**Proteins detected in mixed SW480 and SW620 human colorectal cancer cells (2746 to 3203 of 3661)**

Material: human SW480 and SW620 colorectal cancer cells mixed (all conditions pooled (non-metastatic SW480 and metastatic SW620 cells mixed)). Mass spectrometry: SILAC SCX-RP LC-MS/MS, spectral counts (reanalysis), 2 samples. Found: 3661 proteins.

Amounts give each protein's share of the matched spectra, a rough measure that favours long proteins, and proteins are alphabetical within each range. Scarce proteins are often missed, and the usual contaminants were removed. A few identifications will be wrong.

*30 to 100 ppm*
gene,protein
AAAS,Aladin
AAGAB,Alpha- and gamma-adaptin-binding protein p34
AASDHPPT,L-aminoadipate-semialdehyde dehydrogenase-phosphopantetheinyl transferase
AATF,Protein AATF
ABCC1,Multidrug resistance-associated protein 1
ABI2,Abl interactor 2
ABR,Active breakpoint cluster region-related protein
ACADSB,"Short/branched chain specific acyl-CoA dehydrogenase, mitochondrial"
ACBD7,Acyl-CoA-binding domain-containing protein 7
ACTR10,Actin-related protein 10
ACY1,Aminoacylase-1
ADIPOR1,Adiponectin receptor protein 1
AGTRAP,Type-1 angiotensin II receptor-associated protein
AHCYL1,S-adenosylhomocysteine hydrolase-like protein 1
AIDA,"Axin interactor, dorsalization-associated protein"
AIFM2,Ferroptosis suppressor protein 1
ANAPC5,Anaphase-promoting complex subunit 5
ANAPC7,Anaphase-promoting complex subunit 7
ANKS1A,Ankyrin repeat and SAM domain-containing protein 1A
ANO6,Anoctamin-6
AP3M1,AP-3 complex subunit mu-1
AP4E1,AP-4 complex subunit epsilon-1
APAF1,Apoptotic protease-activating factor 1
APIP,Methylthioribulose-1-phosphate dehydratase
APOBEC3B,DNA dC->dU-editing enzyme APOBEC-3B
ARF4,ADP-ribosylation factor 4
ARF5,ADP-ribosylation factor 5
ARFGAP2,ADP-ribosylation factor GTPase-activating protein 2
ARHGAP17,Rho GTPase-activating protein 17
ARHGAP5,Rho GTPase-activating protein 5
ASAP2,"Arf-GAP with SH3 domain, ANK repeat and PH domain-containing protein 2"
ASL,Argininosuccinate lyase
ATE1,Arginyl-tRNA--protein transferase 1
ATL2,Atlastin-2
ATL3,Atlastin-3
ATP11A,Phospholipid-transporting ATPase IH
ATP6AP2,Renin receptor
ATP6V0D1,V-type proton ATPase subunit d 1
AURKA,Aurora kinase A
AURKB,Aurora kinase B
BABAM1,BRISC and BRCA1-A complex member 1
BCKDHB,"2-oxoisovalerate dehydrogenase subunit beta, mitochondrial"
BRD2,Bromodomain-containing protein 2
BRD3,Bromodomain-containing protein 3
BZW1,eIF5-mimic protein 2
C1orf122,Uncharacterized protein C1orf122
C1orf50,Uncharacterized protein C1orf50
C5orf22,UPF0489 protein C5orf22
C8orf33,UPF0488 protein C8orf33
C8orf82,UPF0598 protein C8orf82
CALM1,Calmodulin-1
CASP8,Caspase-8
CCDC50,Coiled-coil domain-containing protein 50
CCDC59,Thyroid transcription factor 1-associated protein 26
CCDC93,Coiled-coil domain-containing protein 93
CCNH,Cyclin-H
CCNK,Cyclin-K
CCZ1,Vacuolar fusion protein CCZ1 homolog
CDA,Cytidine deaminase
CDC123,Translation initiation factor eIF2 assembly protein
CDK5RAP3,CDK5 regulatory subunit-associated protein 3
CDK7,Cyclin-dependent kinase 7
CDK9,Cyclin-dependent kinase 9
CEMIP2,Cell surface hyaluronidase CEMIP2
CENPB,Major centromere autoantigen B
CERT1,Ceramide transfer protein
CHAF1B,Chromatin assembly factor 1 subunit B
CHMP2B,Charged multivesicular body protein 2b
CHMP4C,Charged multivesicular body protein 4c
CKAP2,Cytoskeleton-associated protein 2
CLEC3B,Tetranectin
CLK3,Dual specificity protein kinase CLK3
CLP1,Polyribonucleotide 5'-hydroxyl-kinase Clp1
CLPTM1L,Lipid scramblase CLPTM1L
CNPY3,Protein canopy homolog 3
COA4,"Cytochrome c oxidase assembly factor 4 homolog, mitochondrial"
COG4,Conserved oligomeric Golgi complex subunit 4
COMMD3,COMM domain-containing protein 3
COQ8B,"Atypical kinase COQ8B, mitochondrial"
COX18,"Cytochrome c oxidase assembly protein COX18, mitochondrial"
COX20,"Cytochrome c oxidase assembly protein COX20, mitochondrial"
CPVL,Probable serine carboxypeptidase CPVL
CSNK1A1,Casein kinase I isoform alpha
CSRP2,Cysteine and glycine-rich protein 2
CTR9,RNA polymerase-associated protein CTR9 homolog
CWF19L1,CWF19-like protein 1
DCBLD2,"Discoidin, CUB and LCCL domain-containing protein 2"
DCUN1D1,DCN1-like protein 1
DCUN1D3,DCN1-like protein 3
DDB2,DNA damage-binding protein 2
DDX28,Probable ATP-dependent RNA helicase DDX28
DDX31,ATP-dependent DNA helicase DDX31
DDX55,ATP-dependent RNA helicase DDX55
DERA,Deoxyribose-phosphate aldolase
DHFR,Dihydrofolate reductase
DHRS7B,Dehydrogenase/reductase SDR family member 7B
DHX8,ATP-dependent RNA helicase DHX8
DIS3L2,DIS3-like exonuclease 2
DLGAP4,Disks large-associated protein 4
DOCK6,Dedicator of cytokinesis protein 6
DPH2,2-(3-amino-3-carboxypropyl)histidine synthase subunit 2
DR1,Protein Dr1
DTD1,D-aminoacyl-tRNA deacylase 1
DUSP12,Dual specificity protein phosphatase 12
EBP,"3-beta-hydroxysteroid-Delta(8),Delta(7)-isomerase"
EGFR,Epidermal growth factor receptor
EHHADH,Peroxisomal bifunctional enzyme
ENSA,Alpha-endosulfine
EPHB2,Ephrin type-B receptor 2
EPHX2,Bifunctional epoxide hydrolase 2
EPS15,Epidermal growth factor receptor substrate 15
ERCC5,DNA excision repair protein ERCC-5
ERCC6L,DNA excision repair protein ERCC-6-like
ESS2,Splicing factor ESS-2 homolog
EXD2,Exonuclease 3'-5' domain-containing protein 2
EXOSC2,Exosome complex component RRP4
EXOSC3,Exosome complex component RRP40
EYA3,Protein phosphatase EYA3
FAM234B,Protein FAM234B
FBXL18,F-box/LRR-repeat protein 18
FIBP,Acidic fibroblast growth factor intracellular-binding protein
FLVCR1,Choline/ethanolamine transporter FLVCR1
FNBP4,Formin-binding protein 4
FOSL1,Fos-related antigen 1
FRG1,Protein FRG1
FTO,Alpha-ketoglutarate-dependent dioxygenase FTO
FYTTD1,UAP56-interacting factor
GALNT2,Polypeptide N-acetylgalactosaminyltransferase 2
GALNT7,N-acetylgalactosaminyltransferase 7
GAN,Gigaxonin
GGPS1,Geranylgeranyl pyrophosphate synthase
GHITM,Growth hormone-inducible transmembrane protein
GINS3,DNA replication complex GINS protein PSF3
GNAQ,Guanine nucleotide-binding protein G(q) subunit alpha
GNB1L,Guanine nucleotide-binding protein subunit beta-like protein 1
GOLGA4,Golgin subfamily A member 4
GOLPH3,Golgi phosphoprotein 3
GOT1,"Aspartate aminotransferase, cytoplasmic"
GPALPP1,GPALPP motifs-containing protein 1
GPAT4,Glycerol-3-phosphate acyltransferase 4
GPATCH8,G patch domain-containing protein 8
GPD1L,Glycerol-3-phosphate dehydrogenase 1-like protein
GPSM1,G-protein-signaling modulator 1
GSTZ1,Maleylacetoacetate isomerase
GTF2B,Transcription initiation factor IIB
GTF2F2,General transcription factor IIF subunit 2
GTPBP1,GTP-binding protein 1
GTPBP6,Putative GTP-binding protein 6
GUK1,Guanylate kinase
HACL1,2-hydroxyacyl-CoA lyase 1
HARS2,"Histidine--tRNA ligase, mitochondrial"
HDHD3,Haloacid dehalogenase-like hydrolase domain-containing protein 3
HEBP2,Heme-binding protein 2
HMGN4,High mobility group nucleosome-binding domain-containing protein 4
HPCA,Neuron-specific calcium-binding protein hippocalcin
HS1BP3,HCLS1-binding protein 3
HSPA12A,Heat shock 70 kDa protein 12A
IKBKG,NF-kappa-B essential modulator
IMP4,U3 small nucleolar ribonucleoprotein protein IMP4
INTS12,Integrator complex subunit 12
INTS3,Integrator complex subunit 3
INTS5,Integrator complex subunit 5
IPO8,Importin-8
IRF2BPL,Probable E3 ubiquitin-protein ligase IRF2BPL
IRF3,Interferon regulatory factor 3
ITGA1,Integrin alpha-1
ITGA3,Integrin alpha-3
IWS1,Protein IWS1 homolog
KIAA1217,Sickle tail protein homolog
KIAA1671,Uncharacterized protein KIAA1671
KIF21A,Kinesin-like protein KIF21A
KIF22,Kinesin-like protein KIF22
KLC2,Kinesin light chain 2
KLC4,Kinesin light chain 4
KLF5,Krueppel-like factor 5
KMT2D,Histone-lysine N-methyltransferase 2D
KNTC1,Kinetochore-associated protein 1
L1CAM,Neural cell adhesion molecule L1
L2HGDH,"L-2-hydroxyglutarate dehydrogenase, mitochondrial"
LARS2,"Leucine--tRNA ligase, mitochondrial"
LGALS3BP,Galectin-3-binding protein
LGMN,Legumain
LMAN2,Vesicular integral-membrane protein VIP36
LPCAT1,Lysophosphatidylcholine acyltransferase 1
LPCAT3,Lysophospholipid acyltransferase 5
LRRC57,Leucine-rich repeat-containing protein 57
LSM1,U6 snRNA-associated Sm-like protein LSm1
LSM4,U6 snRNA-associated Sm-like protein LSm4
MAGI1,"Membrane-associated guanylate kinase, WW and PDZ domain-containing protein 1"
MAP4K5,Mitogen-activated protein kinase kinase kinase kinase 5
MEMO1,Protein MEMO1
MESD,LRP chaperone MESD
METTL13,eEF1A lysine and N-terminal methyltransferase
METTL2B,tRNA N(3)-cytidine methyltransferase METTL2B
MIX23,Protein MIX23
MKRN2,E3 ubiquitin-protein ligase makorin-2
MLEC,Malectin
MLH1,DNA mismatch repair protein Mlh1
MLST8,Target of rapamycin complex subunit LST8
MMAB,Corrinoid adenosyltransferase MMAB
MME,Neprilysin
MOB4,MOB-like protein phocein
MORC2,ATPase MORC2
MORC3,MORC family CW-type zinc finger protein 3
MPDU1,Mannose-P-dolichol utilization defect 1 protein
MPZL1,Myelin protein zero-like protein 1
MRPL19,Large ribosomal subunit protein bL19m
MRPL28,Large ribosomal subunit protein bL28m
MRPL39,Large ribosomal subunit protein mL39
MRPL43,Large ribosomal subunit protein mL43
MRPL49,Large ribosomal subunit protein mL49
MRPL50,Large ribosomal subunit protein mL50
MRPL9,Large ribosomal subunit protein bL9m
MRPS12,Small ribosomal subunit protein uS12m
MRPS30,Large ribosomal subunit protein mL65
MRPS9,Small ribosomal subunit protein uS9m
MSI2,RNA-binding protein Musashi homolog 2
MSRA,Mitochondrial peptide methionine sulfoxide reductase
MST1R,Macrophage-stimulating protein receptor
MTA1,Metastasis-associated protein MTA1
MTFR1,Mitochondrial fission regulator 1
MTIF2,"Translation initiation factor IF-2, mitochondrial"
MTMR12,Myotubularin-related protein 12
MYCBP,c-Myc-binding protein
MYD88,Myeloid differentiation primary response protein MyD88
MYH14,Myosin-14
NAA35,"N-alpha-acetyltransferase 35, NatC auxiliary subunit"
NAA40,N-alpha-acetyltransferase 40
NAPRT,Nicotinate phosphoribosyltransferase
NCOR1,Nuclear receptor corepressor 1
NCOR2,Nuclear receptor corepressor 2
NDC1,Nucleoporin NDC1
NDUFB9,NADH dehydrogenase [ubiquinone] 1 beta subcomplex subunit 9
NDUFC2,NADH dehydrogenase [ubiquinone] 1 subunit C2
NDUFS5,NADH dehydrogenase [ubiquinone] iron-sulfur protein 5
NECAP2,Adaptin ear-binding coat-associated protein 2
NEMF,Ribosome quality control complex subunit NEMF
NIT2,Omega-amidase NIT2
NKAP,NF-kappa-B-activating protein
NKD2,Protein naked cuticle homolog 2
NLE1,Notchless protein homolog 1
NPM3,Nucleoplasmin-3
NR2C2AP,Nuclear receptor 2C2-associated protein
NRBP1,Nuclear receptor-binding protein
NRDC,Nardilysin
NSA2,Ribosome biogenesis protein NSA2 homolog
NSMCE3,Non-structural maintenance of chromosomes element 3 homolog
NSRP1,Nuclear speckle splicing regulatory protein 1
NT5DC1,5'-nucleotidase domain-containing protein 1
NTHL1,Endonuclease III-like protein 1
NUDT3,Diphosphoinositol polyphosphate phosphohydrolase 1
NUMB,Protein numb homolog
NUP42,Nucleoporin NUP42
OCLN,Occludin
ORC2,Origin recognition complex subunit 2
OS9,Protein OS-9
OSBPL10,Oxysterol-binding protein-related protein 10
OSBPL11,Oxysterol-binding protein-related protein 11
OSBPL9,Oxysterol-binding protein-related protein 9
OSTF1,Osteoclast-stimulating factor 1
OVCA2,Esterase OVCA2
OXA1L,Mitochondrial inner membrane protein OXA1L
OXSM,"3-oxoacyl-[acyl-carrier-protein] synthase, mitochondrial"
P3H1,Prolyl 3-hydroxylase 1
PALS1,Protein PALS1
PARG,Poly(ADP-ribose) glycohydrolase
PATL1,Protein PAT1 homolog 1
PAXX,Protein PAXX
PCNT,Pericentrin
PDCD4,Programmed cell death protein 4
PDF,"Peptide deformylase, mitochondrial"
PDK3,"[Pyruvate dehydrogenase (acetyl-transferring)] kinase isozyme 3, mitochondrial"
PDXP,Chronophin
PDZD11,PDZ domain-containing protein 11
PELO,Protein pelota homolog
PFKFB2,"6-phosphofructo-2-kinase/fructose-2,6-bisphosphatase 2"
PHACTR4,Phosphatase and actin regulator 4
PHF3,PHD finger protein 3
PI4K2A,Phosphatidylinositol 4-kinase type 2-alpha
PIP4K2A,Phosphatidylinositol 5-phosphate 4-kinase type-2 alpha
PIP4K2C,Phosphatidylinositol 5-phosphate 4-kinase type-2 gamma
PLXNB2,Plexin-B2
PM20D2,Xaa-Arg dipeptidase
PMM2,Phosphomannomutase 2
PODXL,Podocalyxin
POLD2,DNA polymerase delta subunit 2
POLG,DNA polymerase subunit gamma-1
POLR1E,DNA-directed RNA polymerase I subunit RPA49
POLRMT,"DNA-directed RNA polymerase, mitochondrial"
POU2F1,"POU domain, class 2, transcription factor 1"
PPM1B,Protein phosphatase 1B
PPM1F,Protein phosphatase 1F
PPP1R18,Phostensin
PPP1R21,Protein phosphatase 1 regulatory subunit 21
PPP2R5C,Serine/threonine-protein phosphatase 2A 56 kDa regulatory subunit gamma isoform
PPP4C,Serine/threonine-protein phosphatase 4 catalytic subunit
PRF1,Perforin-1
PRIM2,DNA primase large subunit
PRKAR1B,cAMP-dependent protein kinase type I-beta regulatory subunit
PRORP,Mitochondrial ribonuclease P catalytic subunit
PRPF38A,Pre-mRNA-splicing factor 38A
PRUNE1,Exopolyphosphatase PRUNE1
PSEN1,Presenilin-1
PSMA2,Proteasome subunit alpha type-2
PSMB5,Proteasome subunit beta type-5
PSMG3,Proteasome assembly chaperone 3
PTPRJ,Receptor-type tyrosine-protein phosphatase eta
PVR,Poliovirus receptor
PWP1,Periodic tryptophan protein 1 homolog
Q6ZSR9,Uncharacterized protein FLJ45252
QRICH1,Transcriptional regulator QRICH1
QSOX1,Sulfhydryl oxidase 1
QSOX2,Sulfhydryl oxidase 2
RAB11FIP1,Rab11 family-interacting protein 1
RAB20,Ras-related protein Rab-20
RAB5A,Ras-related protein Rab-5A
RAB8A,Ras-related protein Rab-8A
RABEP2,Rab GTPase-binding effector protein 2
RABGGTA,Geranylgeranyl transferase type-2 subunit alpha
RASA2,Ras GTPase-activating protein 2
RBM22,Pre-mRNA-splicing factor RBM22
RBM4B,RNA-binding protein 4B
RELA,Transcription factor p65
RHOB,Rho-related GTP-binding protein RhoB
RHOT1,Mitochondrial Rho GTPase 1
RIN1,Ras and Rab interactor 1
RIOK3,Serine/threonine-protein kinase RIO3
RNF214,RING finger protein 214
RP2,Protein XRP2
RP9,Retinitis pigmentosa 9 protein
RPL7L1,Ribosomal protein uL30-like
RPS6KA4,Ribosomal protein S6 kinase alpha-4
RPS6KA5,Ribosomal protein S6 kinase alpha-5
RSBN1,Lysine-specific demethylase 9
SAP30BP,SAP30-binding protein
SCAMP4,Secretory carrier-associated membrane protein 4
SCO1,"Protein SCO1 homolog, mitochondrial"
SCRN2,Secernin-2
SDAD1,Protein SDA1 homolog
SDHB,"Succinate dehydrogenase [ubiquinone] iron-sulfur subunit, mitochondrial"
SEC61B,Protein transport protein Sec61 subunit beta
SEPTIN10,Septin-10
SFXN3,Sideroflexin-3
SIRT1,NAD-dependent protein deacetylase sirtuin-1
SLC12A9,Solute carrier family 12 member 9
SLC25A12,"Electrogenic aspartate/glutamate antiporter SLC25A12, mitochondrial"
SLC25A22,Mitochondrial glutamate carrier 1
SLC25A24,Mitochondrial adenyl nucleotide antiporter SLC25A24
SLC29A1,Equilibrative nucleoside transporter 1
SLC35F2,Solute carrier family 35 member F2
SLC35F6,Solute carrier family 35 member F6
SLC39A14,Metal cation symporter ZIP14
SLMAP,Sarcolemmal membrane-associated protein
SLX9,Ribosome biogenesis protein SLX9 homolog
SMAD1,Mothers against decapentaplegic homolog 1
SMG8,Nonsense-mediated mRNA decay factor SMG8
SMPD4,Sphingomyelin phosphodiesterase 4
SNAP23,Synaptosomal-associated protein 23
SNAP29,Synaptosomal-associated protein 29
SNRPG,Small nuclear ribonucleoprotein G
SNX12,Sorting nexin-12
SNX4,Sorting nexin-4
SOAT1,Sterol O-acyltransferase 1
SOX9,Transcription factor SOX-9
SPATS2,Spermatogenesis-associated serine-rich protein 2
SPECC1,Cytospin-B
SPECC1L,Cytospin-A
SRA1,Steroid receptor RNA activator 1
ST14,Suppressor of tumorigenicity 14 protein
STAM2,Signal transducing adapter molecule 2
STARD10,START domain-containing protein 10
STEEP1,STING ER exit protein
STRIP1,Striatin-interacting protein 1
STX17,Syntaxin-17
SULT1A1,Sulfotransferase 1A1
SYF2,Pre-mRNA-splicing factor SYF2
SYNE2,Nesprin-2
TACC2,Transforming acidic coiled-coil-containing protein 2
TAF9,Transcription initiation factor TFIID subunit 9
TAMM41,"Phosphatidate cytidylyltransferase, mitochondrial"
TASOR,Protein TASOR
TATDN1,Deoxyribonuclease TATDN1
TBC1D13,TBC1 domain family member 13
TBC1D22A,TBC1 domain family member 22A
TBK1,Serine/threonine-protein kinase TBK1
TDP2,Tyrosyl-DNA phosphodiesterase 2
TEPSIN,AP-4 complex accessory subunit Tepsin
TEX264,Testis-expressed protein 264
TFCP2,Alpha-globin transcription factor CP2
TGFBRAP1,Transforming growth factor-beta receptor-associated protein 1
THOC5,THO complex subunit 5
THUMPD3,tRNA (guanine(6)-N(2))-methyltransferase THUMP3
TIMM10B,Mitochondrial import inner membrane translocase subunit Tim10 B
TIMM13,Mitochondrial import inner membrane translocase subunit Tim13
TIPRL,TIP41-like protein
TMCO1,Calcium load-activated calcium channel
TMEM109,Voltage-gated monoatomic cation channel TMEM109
TMEM126A,Transmembrane protein 126A
TMEM167A,Protein kish-A
TMEM214,Transmembrane protein 214
TMF1,TATA element modulatory factor
TNFRSF10A,Tumor necrosis factor receptor superfamily member 10A
TNS4,Tensin-4
TOLLIP,Toll-interacting protein
TOMM5,Mitochondrial import receptor subunit TOM5 homolog
TOPBP1,DNA topoisomerase 2-binding protein 1
TPD52L1,Tumor protein D53
TPMT,Thiopurine S-methyltransferase
TRA2A,Transformer-2 protein homolog alpha
TRIM26,Tripartite motif-containing protein 26
TRIP10,Cdc42-interacting protein 4
TRMT1,tRNA (guanine(26)-N(2))-dimethyltransferase
TRMT112,Multifunctional methyltransferase subunit TRM112-like protein
TRMT1L,tRNA (guanine(27)-N(2))-dimethyltransferase
TRPV2,Transient receptor potential cation channel subfamily V member 2
TSC22D1,TSC22 domain family protein 1
TUBB4A,Tubulin beta-4A chain
TUBGCP3,Gamma-tubulin complex component 3
TXNIP,Thioredoxin-interacting protein
UBA52,Ubiquitin-ribosomal protein eL40 fusion protein
UBAC2,Ubiquitin-associated domain-containing protein 2
UBE2H,Ubiquitin-conjugating enzyme E2 H
UBE2R2,Ubiquitin-conjugating enzyme E2 R2
UBL4A,Ubiquitin-like protein 4A
UBL5,Ubiquitin-like protein 5
UFM1,Ubiquitin-fold modifier 1
UNC119B,Protein unc-119 homolog B
UPF2,Regulator of nonsense transcripts 2
UQCRQ,Cytochrome b-c1 complex subunit 8
URI1,Unconventional prefoldin RPB5 interactor 1
USP24,Ubiquitin carboxyl-terminal hydrolase 24
USP36,Ubiquitin carboxyl-terminal hydrolase 36
VAMP7,Vesicle-associated membrane protein 7
VCPIP1,Deubiquitinating protein VCPIP1
VMA21,Vacuolar ATPase assembly integral membrane protein VMA21
VPS28,Vacuolar protein sorting-associated protein 28 homolog
VPS4B,Vacuolar protein sorting-associated protein 4B
VPS51,Vacuolar protein sorting-associated protein 51 homolog
VPS8,Vacuolar protein sorting-associated protein 8 homolog
VWA8,von Willebrand factor A domain-containing protein 8
WASHC1,WASH complex subunit 1
WBP2,WW domain-binding protein 2
WDR44,WD repeat-containing protein 44
WDR89,WD repeat-containing protein 89
WRN,Bifunctional 3'-5' exonuclease/ATP-dependent helicase WRN
WRNIP1,ATPase WRNIP1
XRN1,5'-3' exoribonuclease 1
YJU2,Splicing factor YJU2
YRDC,Threonylcarbamoyl-AMP synthase
YTHDC2,3'-5' RNA helicase YTHDC2
ZBTB8OS,Protein archease
ZC3H4,Zinc finger CCCH domain-containing protein 4
ZCCHC3,Zinc finger CCHC domain-containing protein 3
ZDHHC20,Palmitoyltransferase ZDHHC20
ZDHHC5,Palmitoyltransferase ZDHHC5
ZMYM3,Zinc finger MYM-type protein 3
ZMYND8,MYND-type zinc finger-containing chromatin reader ZMYND8
ZNF280C,Zinc finger protein 280C